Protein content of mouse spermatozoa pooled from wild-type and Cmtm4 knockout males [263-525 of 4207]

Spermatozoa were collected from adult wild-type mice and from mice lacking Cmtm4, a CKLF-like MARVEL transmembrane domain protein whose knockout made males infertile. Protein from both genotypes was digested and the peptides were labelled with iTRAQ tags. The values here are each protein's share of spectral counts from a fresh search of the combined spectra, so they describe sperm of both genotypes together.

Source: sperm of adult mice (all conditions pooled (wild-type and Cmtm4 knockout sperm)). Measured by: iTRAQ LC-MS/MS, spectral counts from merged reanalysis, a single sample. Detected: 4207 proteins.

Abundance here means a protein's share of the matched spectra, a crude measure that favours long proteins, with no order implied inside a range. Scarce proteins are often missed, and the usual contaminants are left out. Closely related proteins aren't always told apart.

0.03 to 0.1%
- Abhd12
- Acaa1a
- Acad9
- Acadvl
- Aco1
- Acox1
- Acsbg2
- Actn4
- Adam28
- Adh5
- Ak3
- Akr1a1
- Akr1b1
- Akr7a2
- Aldh3a2
- Aldh4a1
- Aldh9a1
- Aldoart2
- Alpl
- Anxa3
- Anxa4
- Anxa7
- Arf5
- Arsa
- Atp1b3
- Atp5f1c
- Atp5pb
- Atp5pd
- Atp6v1a
- Atp6v1b2
- B4galnt2
- Bag6
- Bsg
- Bspry
- C4bpa
- Cabyr
- Calu
- Capza3
- Capzb
- Cbr1
- Ccdc63
- Cfap45
- Cfap57
- Cfap58
- Chdh
- Ckap4
- Ckm
- Clmn
- Cndp2
- Cnpy2
- Copb2
- Cox6a1
- Cox6b1
- Cox6b2
- Cox6c
- Creld2
- Cs
- Csnk2a2
- Ctsd
- Cul3
- Cwh43
- Cyb5r3
- Cycs
- Dars1
- Ddt
- Ddx5
- Dhrs4
- Dlst
- Dnah1
- Dnah10
- Dnah2
- Dnah6
- Dnai1
- Dnai2
- Dnaja4
- Dnali1
- Dpp3
- Dpp4
- Dynll2
- Echs1
- Efhb
- Eif4a1
- Ergic1
- Erlin2
- Erp29
- Etfa
- Etfb
- Faah
- Fam3c
- Fh
- Fhl4
- Flna
- Fndc8
- Fscb
- Galnt2
- Gcn1
- Ggt1
- Gk
- Glb1l2
- Gm15229
- Gm4787
- Gnb1
- Golgb1
- Gpx5
- Gsn
- Gstm7
- Gsto2
- H2bc1
- Hdac6
- Hibadh
- Hibch
- Hnrnpm
- Hnrnpu
- Hsd17b4
- Hsd17b8
- Hspa4
- Hspe1
- Iars2
- Idh1
- Idh3a
- Idh3b
- Iqgap1
- Iqgap2
- Irgc
- Izumo4
- Klhl10
- Krt7
- Lcn8
- Ldhb
- Lman1
- Lmnb1
- Lonp1
- Lrpap1
- Lrpprc
- Lyzl4
- Man2b1
- Man2c1
- Mme
- Mogs
- Mpc2
- Mpi
- Mroh2b
- Mtarc2
- Myl6
- Naxd
- Ndufa10
- Ndufa12
- Ndufa9
- Ndufs2
- Ndufs3
- Ndufs8
- Ndufv2
- Niban1
- Nipsnap3a
- Nme1
- Nme7
- Nmes1
- Nomo1
- Npc2
- Nsdhl
- Nup210l
- Oat
- Odad2
- Odad4
- Ovch2
- Oxct1
- Pacrg
- Park7
- Pck2
- Pcyox1
- Pfkm
- Pgd
- Pgp
- Phgdh
- Plbd1
- Plec
- Por
- Ppp1r7
- Ppp2r1a
- Prcp
- Prdx5
- Prdx6
- Prkaca
- Prkar1a
- Prom1
- Psap
- Psma1
- Psma3
- Psma4
- Psma6
- Psmb5
- Psmc2
- Psmc3
- Psmc5
- Psmc6
- Psmd1
- Psmd11
- Psmd3
- Psmd6
- Ptgs1
- Ptgs2
- Rab11b
- Rab14
- Rars1
- Rcn2
- Rnh1
- Rpl4
- Rpl6
- Rps27a
- Rps3
- Rps3a
- Rps4x
- Rpsa
- Rsph1
- Rsph6a
- Rsph9
- Sacm1l
- Samm50
- Saxo4
- Scp2
- Sec31a
- Serpina16
- Slc25a10
- Slc25a11
- Slc27a4
- Sod1
- Sod2
- Spaca3
- Spaca9
- Spag6
- Spatc1
- Spcs2
- Spmip4
- Spmip8
- Sptb
- Sptbn1
- St13
- Stt3a
- Stt3b
- Tecr
- Tekt1
- Tex101
- Thnsl1
- Timm44
- Tkt
- Tln1
- Tm9sf4
- Tmed10
- Tpi1
- Tpm3-rs7
- Tppp2
- Tpst2
- Trap1
- Trim69
- Tssk1b
- Tufm
- Txndc5
- Ubr4
- Uchl3
- Uqcrb
- Usp7
- Vim
- Zpbp2